# SLC25A13 – Solute carrier family 25 member 13, Oryctolagus cuniculus [A0A5F9DCH7]

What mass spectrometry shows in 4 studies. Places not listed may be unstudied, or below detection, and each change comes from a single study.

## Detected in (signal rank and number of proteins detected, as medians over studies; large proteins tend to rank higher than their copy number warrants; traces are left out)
liver	#84 of 800 (3 studies, 80 to 440)
liver (Oryctolagus cuniculus with Rabbit haemorrhagic disease virus)	#350 of 1200 (1 study)
heart left ventricle	#730 of 4300 (1 study)